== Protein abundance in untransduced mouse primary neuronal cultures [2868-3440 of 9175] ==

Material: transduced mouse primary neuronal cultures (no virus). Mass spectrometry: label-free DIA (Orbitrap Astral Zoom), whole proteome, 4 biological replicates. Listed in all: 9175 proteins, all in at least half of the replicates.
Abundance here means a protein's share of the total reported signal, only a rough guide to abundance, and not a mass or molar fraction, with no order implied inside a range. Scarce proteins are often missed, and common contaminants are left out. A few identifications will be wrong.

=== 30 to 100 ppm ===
Abcb7 – Iron-sulfur clusters transporter ABCB7, mitochondrial
Abhd16a – Phosphatidylserine lipase ABHD16A
Acadvl – Very long-chain specific acyl-CoA dehydrogenase, mitochondrial
Acan – Aggrecan core protein
Acap2 – Arf-GAP with coiled-coil, ANK repeat and PH domain-containing protein 2
Acsl3 – Fatty acid CoA ligase Acsl3
Acss1 – Acetyl-coenzyme A synthetase 2-like, mitochondrial
Adnp – Activity-dependent neuroprotector homeobox protein
Ado – 2-aminoethanethiol dioxygenase
Agfg2 – Arf-GAP domain and FG repeat-containing protein 2
Ago1 – Protein argonaute-1
Ahi1 – Jouberin
Ak2 – Adenylate kinase 2, mitochondrial
Akap1 – A-kinase anchor protein 1, mitochondrial
Akap8 – A-kinase anchor protein 8
Akr1e2 – 1,5-anhydro-D-fructose reductase
Akt1 – RAC-alpha serine/threonine-protein kinase
Aldh7a1 – Alpha-aminoadipic semialdehyde dehydrogenase
Anapc5 – Anaphase-promoting complex subunit 5
Ano6 – Anoctamin-6
Ano8 – Anoctamin-8
Anp32e – Acidic leucine-rich nuclear phosphoprotein 32 family member E
Ap3b1 – AP-3 complex subunit beta-1
Apaf1 – Apoptotic protease-activating factor 1
Apba1 – Amyloid-beta A4 precursor protein-binding family A member 1
Apbb1 – Amyloid beta precursor protein binding family B member 1
Apc – Adenomatous polyposis coli protein
Appbp2 – Amyloid protein-binding protein 2
Aqr – RNA helicase aquarius
Arhgap23 – Rho GTPase-activating protein 23
Arhgap39 – Rho GTPase-activating protein 39
Arhgap44 – Rho GTPase-activating protein 44
Arhgef12 – Rho guanine nucleotide exchange factor 12
Arhgef17 – Rho guanine nucleotide exchange factor 17
Arhgef2 – Rho guanine nucleotide exchange factor 2
Arid1a – AT-rich interactive domain-containing protein 1A
Armc8 – Armadillo repeat-containing protein 8
Armcx3 – Armadillo repeat-containing X-linked protein 3
Arpc5 – Actin-related protein 2/3 complex subunit 5
Atg3 – Ubiquitin-like-conjugating enzyme ATG3
Atp13a1 – Endoplasmic reticulum transmembrane helix translocase
Avl9 – Late secretory pathway protein AVL9 homolog
B4galnt1 – Beta-1,4 N-acetylgalactosaminyltransferase 1
B4gat1 – Beta-1,4-glucuronyltransferase 1
Babam2 – BRISC and BRCA1-A complex member 2
Bag5 – BAG family molecular chaperone regulator 5
Bcan – Brevican core protein
Bckdha – 2-oxoisovalerate dehydrogenase subunit alpha, mitochondrial
Bles03 – UPF0696 protein C11orf68 homolog
Bltp3a
Blvra – Biliverdin reductase A
Bphl – Serine hydrolase BPHL
Brcc3 – Lys-63-specific deubiquitinase BRCC36
Brinp2 – BMP/retinoic acid-inducible neural-specific protein 2
Btf3 – Transcription factor BTF3
C2cd4c – C2 calcium-dependent domain-containing protein 4C
Cacna1a – Voltage-dependent P/Q-type calcium channel subunit alpha-1A
Cacna1b – Voltage-dependent N-type calcium channel subunit alpha-1B
Cacna2d3 – Voltage-dependent calcium channel subunit alpha-2/delta-3
Cacnb1 – Voltage-dependent L-type calcium channel subunit beta-1
Camk1d – Calcium/calmodulin-dependent protein kinase type 1D
Card19 – Caspase recruitment domain-containing protein 19
Carmil3 – Capping protein, Arp2/3 and myosin-I linker protein 3
Ccar1 – Cell division cycle and apoptosis regulator protein 1
Ccdc124 – Coiled-coil domain-containing protein 124
Ccdc50 – Coiled-coil domain-containing protein 50
Ccdc92 – Coiled-coil domain-containing protein 92
Ccny – Cyclin-Y
Cdh8 – Cadherin-8
Cdk16 – Cyclin-dependent kinase 16
Cdk17 – Cyclin-dependent kinase 17
Celf3 – CUGBP Elav-like family member 3
Celsr2 – Cadherin EGF LAG seven-pass G-type receptor 2
Cfb – Complement factor B
Chkb – Choline/ethanolamine kinase
Cic – Protein capicua homolog
Cisd3 – CDGSH iron-sulfur domain-containing protein 3, mitochondrial
Clcn3 – H(+)/Cl(-) exchange transporter 3
Clybl – Citramalyl-CoA lyase, mitochondrial
Cmtr1 – Cap-specific mRNA (nucleoside-2'-O-)-methyltransferase 1
Cnksr2 – Connector enhancer of kinase suppressor of ras 2
Cnot11 – CCR4-NOT transcription complex subunit 11
Cnpy2 – Protein canopy homolog 2
Cntnap4 – Contactin-associated protein-like 4
Cog7 – Conserved oligomeric Golgi complex subunit 7
Commd10 – COMM domain-containing protein 10
Commd9 – COMM domain-containing protein 9
Cox15 – Heme A synthase COX15
Cpne4 – Copine-4
Cpsf2 – Cleavage and polyadenylation specificity factor subunit 2
Crat – Carnitine O-acetyltransferase
Creld1 – Protein disulfide isomerase Creld1
Crtc1 – CREB-regulated transcription coactivator 1
Cryl1 – Lambda-crystallin homolog
Crym – Ketimine reductase mu-crystallin
Cryz – Quinone oxidoreductase
Cryzl1 – Quinone oxidoreductase-like protein 1
Cspg5 – Chondroitin sulfate proteoglycan 5
Cstb – Cystatin-B
Cstf2 – Cleavage stimulation factor subunit 2
Ctdp1 – RNA polymerase II subunit A C-terminal domain phosphatase
Ctif – CBP80/20-dependent translation initiation factor
Cul4a – Cullin-4A
Cul7 – Cullin-7
Cul9 – Cullin-9
Cux1
Cyp4x1 – Cytochrome P450 4X1
Cyth2 – Cytohesin-2
D430041D05Rik – Uncharacterized protein
Daam1 – Disheveled-associated activator of morphogenesis 1
Dag1 – Dystroglycan 1
Dcc – Netrin receptor DCC
Dcun1d3 – DCN1-like protein 3
Ddx23
Ddx46 – Probable ATP-dependent RNA helicase DDX46
Dennd5b – DENN domain-containing protein 5B
Dgkh – Diacylglycerol kinase eta
Dguok – Deoxyguanosine kinase, mitochondrial
Dhrs13 – Dehydrogenase/reductase SDR family member 13
Dhx30 – ATP-dependent RNA helicase DHX30
Dhx32 – Putative pre-mRNA-splicing factor ATP-dependent RNA helicase DHX32
Dido1 – Death-inducer obliterator 1
Dis3l2 – DIS3-like exonuclease 2
Dkc1 – H/ACA ribonucleoprotein complex subunit DKC1
Dlgap4 – Disks large-associated protein 4
Dnaja3 – DnaJ homolog subfamily A member 3, mitochondrial
Dnajc28 – DnaJ homolog subfamily C member 28
Dner – Delta and Notch-like epidermal growth factor-related receptor
Dnmt3a – DNA (cytosine-5)-methyltransferase 3A
Dop1b – Protein DOP1B
Drg1 – Developmentally-regulated GTP-binding protein 1
Dtna – Dystrobrevin alpha
Dtx3 – Probable E3 ubiquitin-protein ligase DTX3
Dus3l – tRNA-dihydrouridine(47) synthase [NAD(P)(+)]-like
Dyrk1a – Dual specificity tyrosine-phosphorylation-regulated kinase 1A
Ecpas – Proteasome adapter and scaffold protein ECM29
Eefsec – Selenocysteine-specific elongation factor
Efcab14 – EF-hand calcium-binding domain-containing protein 14
Eif1ax – Eukaryotic translation initiation factor 1A, X-chromosomal
Eif2b4 – Translation initiation factor eIF2B subunit delta
Eif2b5 – Translation initiation factor eIF2B subunit epsilon
Elac2 – Zinc phosphodiesterase ELAC protein 2
Elmod1 – ELMO domain-containing protein 1
Eloa – Elongin-A
Elovl4 – Very long chain fatty acid elongase 4
Elovl6 – Very long chain fatty acid elongase 6
Elp2 – Elongator complex protein 2
Emc3 – ER membrane protein complex subunit 3
Emc4 – ER membrane protein complex subunit 4
Emc7 – Endoplasmic reticulum membrane protein complex subunit 7
Eml4 – Echinoderm microtubule-associated protein-like 4
Ep400 – E1A-binding protein p400
Epdr1 – Mammalian ependymin-related protein 1
Epg5 – Ectopic P granules protein 5 homolog
Epha5 – Ephrin type-A receptor 5
Erbb4 – Receptor tyrosine-protein kinase erbB-4
Ermp1 – Endoplasmic reticulum metallopeptidase 1
Ero1a – ERO1-like protein alpha
Ethe1 – Persulfide dioxygenase ETHE1, mitochondrial
Exoc6b – Exocyst complex component 6B
Exosc6 – Exosome complex component MTR3
Extl2 – Exostosin-like 2
Faah – Fatty-acid amide hydrolase 1
Fahd2a – Oxaloacetate tautomerase Fahd2a, mitochondrial
Fam177a1 – Protein FAM177A1
Fam210a – Protein FAM210A
Fam50a – Protein FAM50A
Far1 – Fatty acyl-CoA reductase 1
Fbxo10 – F-box only protein 10
Fchsd1 – F-BAR and double SH3 domains protein 1
Fdft1 – Squalene synthase
Fgd4 – FYVE, RhoGEF and PH domain-containing protein 4
Flii – Protein flightless-1 homolog
Fnta – Protein farnesyltransferase/geranylgeranyltransferase type-1 subunit alpha
Fryl
Fto – Alpha-ketoglutarate-dependent dioxygenase FTO
Gabrg2 – Gamma-aminobutyric acid receptor subunit gamma-2
Gatm – Glycine amidinotransferase, mitochondrial
Gcat – 2-amino-3-ketobutyrate coenzyme A ligase, mitochondrial
Gdap2 – Ganglioside-induced differentiation-associated protein 2
Gfpt1 – Glutamine--fructose-6-phosphate aminotransferase [isomerizing] 1
Gfus – GDP-L-fucose synthase
Gid8 – Glucose-induced degradation protein 8 homolog
Gigyf1 – GRB10-interacting GYF protein 1
Gigyf2 – GRB10-interacting GYF protein 2
Glb1 – Beta-galactosidase
Gmppb – Mannose-1-phosphate guanylyltransferase catalytic subunit beta
Gnal – Guanine nucleotide-binding protein G(olf) subunit alpha
Gng4 – Guanine nucleotide-binding protein G(I)/G(S)/G(O) subunit gamma-4
Gnpat – Dihydroxyacetone phosphate acyltransferase
Gns – N-acetylglucosamine-6-sulfatase
Golga3 – Golgin subfamily A member 3
GOLGA7B – Golgin subfamily A member 7B
Golim4 – Golgi integral membrane protein 4
Gpc6 – Glypican-6
Gpn2 – GPN-loop GTPase 2
Gpr155 – Lysosomal cholesterol signaling protein
Gpr158 – Metabotropic glycine receptor
Gprasp1 – G-protein coupled receptor-associated sorting protein 1
Gramd1b – Protein Aster-B
Grk6 – G protein-coupled receptor kinase 6
Grpel1 – GrpE protein homolog 1, mitochondrial
Gsta4 – Glutathione S-transferase A4
Gstz1 – Maleylacetoacetate isomerase
Gtf2b – Transcription initiation factor IIB
Gtf3c1 – General transcription factor 3C polypeptide 1
Gtpbp1 – GTP-binding protein 1
Habp4 – Intracellular hyaluronan-binding protein 4
Hacd2 – Very-long-chain (3R)-3-hydroxyacyl-CoA dehydratase 2
Hdgfl2 – Hepatoma-derived growth factor-related protein 2
Heatr5b – HEAT repeat-containing protein 5B
Herc1
Hif1an – Hypoxia-inducible factor 1-alpha inhibitor
Hpcal1 – Hippocalcin-like protein 1
Hpcal4 – Hippocalcin-like protein 4
Hs3st1 – Heparan sulfate glucosamine 3-O-sulfotransferase 1
Hspa2 – Heat shock-related 70 kDa protein 2
Hspbp1 – Hsp70-binding protein 1
Hspg2 – Basement membrane-specific heparan sulfate proteoglycan core protein
Htatsf1 – 17S U2 SnRNP complex component HTATSF1
Htt – Huntingtin
Iba57 – Iron-sulfur cluster assembly factor IBA57, mitochondrial
Iffo1 – Non-homologous end joining factor IFFO1
Ift56 – Intraflagellar transport protein 56
Ikzf5 – Zinc finger protein Pegasus
Ilk – Scaffold protein ILK
Inpp5a – Inositol polyphosphate-5-phosphatase A
Ints3 – Integrator complex subunit 3
Iqcb1 – IQ calmodulin-binding motif-containing protein 1
Iqsec1 – IQ motif and SEC7 domain-containing protein 1
Itm2b – Integral membrane protein 2B
Itm2c – Integral membrane protein 2C
Jakmip2
Jph3 – Junctophilin-3
Kalrn – Kalirin
Kcna1 – Potassium voltage-gated channel subfamily A member 1
Kcnab2 – Voltage-gated potassium channel subunit beta-2
Kcnma1 – Calcium-activated potassium channel subunit alpha-1
Kdm1b – Lysine-specific histone demethylase 1B
Kif5a – Kinesin heavy chain isoform 5A
Kifbp – KIF-binding protein
Kit – Mast/stem cell growth factor receptor Kit
Klhl18 – Kelch-like protein 18
Kpna4 – Importin subunit alpha-3
Ksr2 – Kinase suppressor of Ras 2
Lamp2 – Lysosome-associated membrane glycoprotein 2
Lamtor3 – Ragulator complex protein LAMTOR3
Lancl3 – LanC-like protein 3
Larp4b – La-related protein 4B
Lars2 – Probable leucine--tRNA ligase, mitochondrial
Lclat1 – Lysocardiolipin acyltransferase 1
Ldah – Lipid droplet-associated hydrolase
Ldb2 – LIM domain-binding protein 2
Lemd3 – Inner nuclear membrane protein Man1
Lin7a – Protein lin-7 homolog A
Lin7c – Protein lin-7 homolog C
Lrfn5 – Leucine-rich repeat and fibronectin type-III domain-containing protein 5
Lrp8 – Low-density lipoprotein receptor-related protein 8
Lrrc4b – Leucine-rich repeat-containing protein 4B
Lrrc57 – Leucine-rich repeat-containing protein 57
Lsm14a – Protein LSM14 homolog A
Lsm6 – U6 snRNA-associated Sm-like protein LSm6
Lsm8 – U6 snRNA-associated Sm-like protein LSm8
Luc7l – Putative RNA-binding protein Luc7-like 1
Luc7l3 – Luc7-like protein 3
Lyplal1 – Lysophospholipase-like protein 1
Maged2
Magee2
Mal2 – Protein MAL2
Man2b1 – Lysosomal alpha-mannosidase
Map9 – Microtubule-associated protein 9
Mapk10 – Mitogen-activated protein kinase 10
Mapk7 – Mitogen-activated protein kinase 7
Mapkbp1 – Mitogen-activated protein kinase-binding protein 1
Mark3 – MAP/microtubule affinity-regulating kinase 3
Mark4 – MAP/microtubule affinity-regulating kinase 4
Mast1 – Microtubule-associated serine/threonine-protein kinase 1
Mcm3 – DNA replication licensing factor MCM3
Med14 – Mediator of RNA polymerase II transcription subunit 14
Med20 – Mediator of RNA polymerase II transcription subunit 20
Men1 – Menin
Mettl26 – Methyltransferase-like 26
Mgll – Monoglyceride lipase
Mief1 – Mitochondrial dynamics protein MID51
Mindy2 – Ubiquitin carboxyl-terminal hydrolase MINDY-2
Mindy3 – Ubiquitin carboxyl-terminal hydrolase MINDY-3
Mlf2 – Myeloid leukemia factor 2
Mlip – Muscular LMNA-interacting protein
Mon1a – Vacuolar fusion protein MON1 homolog A
Mpi – Mannose-6-phosphate isomerase
Mrpl14 – Large ribosomal subunit protein uL14m
Mrpl18 – Large ribosomal subunit protein uL18m
Mrpl2 – Large ribosomal subunit protein uL2m
Mrpl21 – Large ribosomal subunit protein bL21m
Mrpl27 – Large ribosomal subunit protein bL27m
Mrpl30 – Large ribosomal subunit protein uL30m
Mrpl37 – Large ribosomal subunit protein mL37
Mrpl39 – Large ribosomal subunit protein mL39
Mrpl4 – Large ribosomal subunit protein uL4m
Mrpl45 – Large ribosomal subunit protein mL45
Mrpl58 – Large ribosomal subunit protein mL62
Mrps21 – Small ribosomal subunit protein bS21m
Mrps24 – Small ribosomal subunit protein uS3m
Mrps30 – Large ribosomal subunit protein mL65
Mrps35 – Small ribosomal subunit protein mS35
Mrps6 – Small ribosomal subunit protein bS6m
Mthfd1l – Monofunctional C1-tetrahydrofolate synthase, mitochondrial
Mtrex – Exosome RNA helicase MTR4
Mtrf1l – Peptide chain release factor 1-like, mitochondrial
Mtx3
Mvb12b – Multivesicular body subunit 12B
Myadm – Myeloid-associated differentiation marker
Myg1 – MYG1 exonuclease
Myh14 – Myosin-14
Myl12b – Myosin regulatory light chain 12B
Myo5b – Unconventional myosin-Vb
N4bp1 – NEDD4-binding protein 1
Naa10 – N-alpha-acetyltransferase 10
Naa12
Naa25 – N-alpha-acetyltransferase 25, NatB auxiliary subunit
Nat14 – Probable N-acetyltransferase 14
Ncbp2 – Nuclear cap-binding protein subunit 2
Ndnf – Protein NDNF
Ndufaf1 – Complex I intermediate-associated protein 30, mitochondrial
Ndufaf2 – NADH dehydrogenase [ubiquinone] 1 alpha subcomplex assembly factor 2
Ndufaf7 – Protein arginine methyltransferase NDUFAF7, mitochondrial
Ndufb8 – NADH dehydrogenase [ubiquinone] 1 beta subcomplex subunit 8, mitochondrial
Nectin1 – Nectin-1
Neurl4 – Neuralized-like protein 4
Ngly1 – Peptide-N(4)-(N-acetyl-beta-glucosaminyl)asparagine amidase
Nid1 – Nidogen-1
Nipbl – Nipped-B-like protein
Nme3 – Nucleoside diphosphate kinase 3
Nol6 – Nucleolar protein 6
Nr2f1 – COUP transcription factor 1
Nrp1 – Neuropilin-1
Nsun2 – RNA cytosine C(5)-methyltransferase NSUN2
Nt5c – 5'(3')-deoxyribonucleotidase, cytosolic type
Nt5c2 – Cytosolic purine 5'-nucleotidase
Nt5c3b – 7-methylguanosine phosphate-specific 5'-nucleotidase
Ntmt1 – N-terminal Xaa-Pro-Lys N-methyltransferase 1
Nudcd3 – NudC domain-containing protein 3
Nudt16l1 – Tudor-interacting repair regulator protein
Numb – Protein numb homolog
Nup205
Nup54 – Nuclear pore complex protein Nup54
Nup93 – Nuclear pore complex protein Nup93
Ociad1 – OCIA domain-containing protein 1
Odr4 – Protein odr-4 homolog
Otulin – Ubiquitin thioesterase otulin
Paf1 – RNA polymerase II-associated factor 1 homolog
Pak1ip1 – p21-activated protein kinase-interacting protein 1
Pam – Peptidyl-glycine alpha-amidating monooxygenase
Pan3 – PAN2-PAN3 deadenylation complex subunit Pan3
Papss1 – Bifunctional 3'-phosphoadenosine 5'-phosphosulfate synthase 1
Paxbp1 – PAX3- and PAX7-binding protein 1
Pcdh1
Pcdh10
Pcdh17
Pcdh7
Pcdhga3
Pcif1 – mRNA (2'-O-methyladenosine-N(6)-)-methyltransferase
Pdcd6 – Programmed cell death protein 6
Pdcl – Phosducin-like protein
Pde4b
Pde4dip – Myomegalin
Pde6d – Retinal rod rhodopsin-sensitive cGMP 3',5'-cyclic phosphodiesterase subunit delta
Pdp1 – [Pyruvate dehydrogenase [acetyl-transferring]]-phosphatase 1, mitochondrial
Pex1 – Peroxisomal ATPase PEX1
Pex11b – Peroxisomal membrane protein 11B
Pex5 – Peroxisomal targeting signal 1 receptor
Pfdn5 – Prefoldin subunit 5
Pfkfb4 – 6-phosphofructo-2-kinase/fructose-2,6-bisphosphatase 4
Pik3r1 – Phosphatidylinositol 3-kinase regulatory subunit alpha
Pkp4 – Plakophilin-4
Plcl1 – Inactive phospholipase C-like protein 1
Plcxd2 – PI-PLC X domain-containing protein 2
Plod3 – Multifunctional procollagen lysine hydroxylase and glycosyltransferase LH3
Plxna3 – Plexin-A3
Pmvk – Phosphomevalonate kinase
Pnpla8 – Calcium-independent phospholipase A2-gamma
Poldip3 – Polymerase delta-interacting protein 3
Polr2g – DNA-directed RNA polymerase II subunit RPB7
Pomgnt2 – Protein O-linked-mannose beta-1,4-N-acetylglucosaminyltransferase 2
Porcn – Protein-serine O-palmitoleoyltransferase porcupine
Ppat – Amidophosphoribosyltransferase
Ppig – Peptidyl-prolyl cis-trans isomerase G
Ppil1 – Peptidyl-prolyl cis-trans isomerase-like 1
Ppm1f – Protein phosphatase 1F
Ppp2r5a – Serine/threonine-protein phosphatase 2A 56 kDa regulatory subunit alpha isoform
Prcp – Lysosomal Pro-X carboxypeptidase
Prkaa2 – 5'-AMP-activated protein kinase catalytic subunit alpha-2
Prkag2 – 5'-AMP-activated protein kinase subunit gamma-2
Prorp – Mitochondrial ribonuclease P catalytic subunit
Prp4k – Serine/threonine-protein kinase PRP4 homolog
Psd2 – PH and SEC7 domain-containing protein 2
Psenen – Gamma-secretase subunit PEN-2
Psmg2 – Proteasome assembly chaperone 2
Ptgfrn – Prostaglandin F2 receptor negative regulator
Pus1 – Pseudouridylate synthase 1 homolog
Pus7l – Pseudouridylate synthase PUS7L
Pxk – PX domain-containing protein kinase-like protein
Rab15 – Ras-related protein Rab-15
Rab22a – Ras-related protein Rab-22A
Rab3gap2 – Rab3 GTPase-activating protein non-catalytic subunit
Rab9a – Ras-related protein Rab-9A
Rabac1 – Prenylated Rab acceptor protein 1
Rabggtb – Geranylgeranyl transferase type-2 subunit beta
Rai1 – Retinoic acid-induced protein 1
Ralgapb – Ral GTPase-activating protein subunit beta
Ralgps1 – Ras-specific guanine nucleotide-releasing factor RalGPS1
Ranbp3 – Ran-binding protein 3
Ranbp6 – Ran-binding protein 6
Rapgef2 – Rap guanine nucleotide exchange factor 2
Rbbp7 – Histone-binding protein RBBP7
Rbbp9 – Serine hydrolase RBBP9
Rbfox2 – RNA binding protein fox-1 homolog 2
Rcc1 – Regulator of chromosome condensation
Rell2 – RELT-like protein 2
Retreg2 – Reticulophagy regulator 2
Rgs12 – Regulator of G-protein signaling 12
Rhbdd2 – Rhomboid domain-containing protein 2
Rims2 – Regulating synaptic membrane exocytosis protein 2
Rlbp1 – Retinaldehyde-binding protein 1
Rmdn3 – Regulator of microtubule dynamics protein 3
Rprd1a – Regulation of nuclear pre-mRNA domain-containing protein 1A
Rragb – Ras-related GTP-binding protein B
Rragc – Ras-related GTP-binding protein C
Rragd – Ras-related GTP-binding protein D
Rrp1 – Ribosomal RNA processing protein 1 homolog A
Rrp12 – RRP12-like protein
Rtl8b
Samd4b – Protein Smaug homolog 2
Samd8 – Sphingomyelin synthase-related protein 1
Sardh – Sarcosine dehydrogenase, mitochondrial
Sart3 – Spliceosome associated factor 3, U4/U6 recycling protein
Satb1 – DNA-binding protein SATB1
Sbds – Ribosome maturation protein SBDS
Sbf2 – Myotubularin-related protein 13
Scn2a – Sodium channel protein type 2 subunit alpha
Sco2 – Protein SCO2 homolog, mitochondrial
Sec23ip – SEC23-interacting protein
Sel1l – Protein sel-1 homolog 1
Selenoi – Ethanolaminephosphotransferase 1
Sema4d – Semaphorin-4D
Senp7 – Sentrin-specific protease 7
Serpinb6 – Serpin B6
Serpine2 – Glia-derived nexin
Serpinh1 – Serpin H1
Setd3 – Actin-histidine N-methyltransferase
Sgpl1 – Sphingosine-1-phosphate lyase 1
Sgta – Small glutamine-rich tetratricopeptide repeat-containing protein alpha
Sh2d3c – SH2 domain-containing protein 3C
Shank1 – SH3 and multiple ankyrin repeat domains protein 1
Sirpa – Tyrosine-protein phosphatase non-receptor type substrate 1
Skic3 – Superkiller complex protein 3
Skic8 – Superkiller complex protein 8
Slc25a46 – Mitochondrial outer membrane protein SLC25A46
Slc25a51 – Mitochondrial nicotinamide adenine dinucleotide transporter SLC25A51
Slc30a3 – Probable proton-coupled zinc antiporter SLC30A3
Slc30a9 – Proton-coupled zinc antiporter SLC30A9, mitochondrial
Slc33a1 – Acetyl-coenzyme A transporter 1
Slc37a3 – Sugar phosphate exchanger 3
Slc39a6 – Zinc transporter ZIP6
Slc4a8 – Electroneutral sodium bicarbonate exchanger 1
Slc7a14 – Solute carrier family 7 member 14
Slco3a1 – Solute carrier organic anion transporter family member 3A1
Slit1 – Slit homolog 1 protein
Slk – STE20-like serine/threonine-protein kinase
Smad2 – Mothers against decapentaplegic homolog 2
Smad3 – Mothers against decapentaplegic homolog 3
Smarca1 – SWI/SNF-related matrix-associated actin-dependent regulator of chromatin subfamily A member 1
Smarca5 – SWI/SNF-related matrix-associated actin-dependent regulator of chromatin subfamily A member 5
Smarcb1 – SWI/SNF-related matrix-associated actin-dependent regulator of chromatin subfamily B member 1
Smarce1 – SWI/SNF-related matrix-associated actin-dependent regulator of chromatin subfamily E member 1
Smg1 – Serine/threonine-protein kinase SMG1
Smpd1 – Sphingomyelin phosphodiesterase
Smug1 – Single-strand selective monofunctional uracil DNA glycosylase
Snph – Syntaphilin
Snrpb – Small nuclear ribonucleoprotein-associated protein B
Snx15 – Sorting nexin-15
Snx24 – Sorting nexin-24
Snx7 – Sorting nexin-7
Specc1 – Cytospin-B
Spg7 – Mitochondrial inner membrane m-AAA protease component paraplegin
Spryd4 – SPRY domain-containing protein 4
Sptb – Spectrin beta chain, erythrocytic
Srcap
Srgap1 – SLIT-ROBO Rho GTPase-activating protein 1
Srpra – Signal recognition particle receptor subunit alpha
Ssr1 – Translocon-associated protein subunit alpha
Ssr2 – Translocon-associated protein subunit beta
Stam – Signal transducing adapter molecule 1
Stard3nl – STARD3 N-terminal-like protein
Stau1 – Double-stranded RNA-binding protein Staufen homolog 1
Stk25 – Serine/threonine-protein kinase 25
Stox2 – Storkhead-box protein 2
Stx17 – Syntaxin-17
Stxbp5 – Syntaxin-binding protein 5
Sumo1 – Small ubiquitin-related modifier 1
Supt5h – Transcription elongation factor SPT5
Svop – Synaptic vesicle 2-related protein
Sympk – Symplekin
Synrg – Synergin gamma
Sys1 – Protein SYS1 homolog
Syt7 – Synaptotagmin-7
Tab1 – TGF-beta-activated kinase 1 and MAP3K7-binding protein 1
Taf15
Tanc2 – Protein TANC2
Tapt1 – Transmembrane anterior posterior transformation protein 1
Tbce – Tubulin-specific chaperone E
Tcp11l1 – T-complex protein 11-like protein 1
Tenm2 – Teneurin-2
Tenm4 – Teneurin-4
Tfip11 – Tuftelin-interacting protein 11
Thyn1 – Thymocyte nuclear protein 1
Tiam1 – Rho guanine nucleotide exchange factor TIAM1
Timm17b – Mitochondrial import inner membrane translocase subunit Tim17-B
Tkfc – Triokinase/FMN cyclase
Tlcd3b – Ceramide synthase
Tlnrd1 – Talin rod domain-containing protein 1
Tm7sf3 – Transmembrane 7 superfamily member 3
Tmed3 – Transmembrane emp24 domain-containing protein 3
Tmem120a – Transmembrane protein 120A
Tmem127 – Transmembrane protein 127
Tmem132a – Transmembrane protein 132A
Tmem147 – BOS complex subunit TMEM147
Tmem163 – Transmembrane protein 163
Tmem19 – Transmembrane protein 19
Tmem198 – Transmembrane protein 198
Tmem201 – Transmembrane protein 201
Tmem63b – Mechanosensitive cation channel TMEM63B
Tmtc4 – Protein O-mannosyl-transferase TMTC4
Tnfaip8l3 – Tumor necrosis factor alpha-induced protein 8-like protein 3
Tpp1 – Tripeptidyl-peptidase 1
Trim9 – E3 ubiquitin-protein ligase TRIM9
Tspyl1 – Testis-specific Y-encoded-like protein 1
Ttc9 – Tetratricopeptide repeat protein 9A
Ttc9b – Tetratricopeptide repeat protein 9B
Tut4 – Terminal uridylyltransferase 4
Txndc9 – Thioredoxin domain-containing protein 9
Txnrd2 – Thioredoxin reductase 2, mitochondrial
Ube4a – Ubiquitin conjugation factor E4 A
Unc13a – Protein unc-13 homolog A
Unc45a – Protein unc-45 homolog A
Use1 – Vesicle transport protein USE1
Uvrag – UV radiation resistance-associated protein
Vamp7 – Vesicle-associated membrane protein 7
Vangl2 – Vang-like protein 2
Vipas39 – Spermatogenesis-defective protein 39 homolog
Vps13d
Vps26c – Vacuolar protein sorting-associated protein 26C
Vps33a – Vacuolar protein sorting-associated protein 33A
Vps35l – VPS35 endosomal protein-sorting factor-like
Vps36 – Vacuolar protein-sorting-associated protein 36
Vps37d – Vacuolar protein sorting-associated protein 37D
Wasl – Actin nucleation-promoting factor WASL
Wfs1 – Wolframin
Wipf3 – WAS/WASL-interacting protein family member 3
Wls – Protein wntless homolog
Wnk2 – Serine/threonine-protein kinase WNK2
Ythdc1 – YTH domain-containing protein 1
Ythdf1 – YTH domain-containing family protein 1
Zer1 – Protein zer-1 homolog
Zmpste24 – CAAX prenyl protease 1 homolog
Znf638 – Zinc finger protein 638
Znf865 – Zinc finger protein 865
Zranb2 – Zinc finger Ran-binding domain-containing protein 2

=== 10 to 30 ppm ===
Bhmt – Betaine--homocysteine S-methyltransferase 1
Ddx39a – ATP-dependent RNA helicase DDX39A
Fxr2 – RNA-binding protein FXR2
Psmg1 – Proteasome assembly chaperone 1
Xkr4 – XK-related protein 4